H16_B1943 (Alpha/beta hydrolase) in Cupriavidus necator

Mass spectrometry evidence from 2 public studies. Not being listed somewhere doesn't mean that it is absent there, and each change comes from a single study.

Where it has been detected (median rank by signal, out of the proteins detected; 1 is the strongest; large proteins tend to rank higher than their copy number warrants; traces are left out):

- cultured cells [rank 640 of 3100 (2 studies, 250 to 1000)]

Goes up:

- Cupriavidus necator H16 strain 2071 autotrophic cultures | 5% CO2 vs 0.05% CO2 | 2.3-fold (n=3)

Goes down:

- Cupriavidus necator H16 cells from substrate-limited chemostats | dilution rate 0.25 per h vs 0.05 per h, both fructose-limited | 13-fold (n=4)